## LOC107897737 – Probable peroxygenase 3 in Gossypium hirsutum

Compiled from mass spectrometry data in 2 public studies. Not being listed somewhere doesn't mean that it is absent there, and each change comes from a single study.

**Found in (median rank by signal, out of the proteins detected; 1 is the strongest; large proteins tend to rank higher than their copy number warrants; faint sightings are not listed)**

  pollen, binucleate microspore stage [no. 50 of 4500 (1 study)]
  mature pollen [no. 150 of 4400 (1 study)]
  pollen [no. 110 of 810 (1 study)]
  anther [no. 580 of 3100 (1 study)]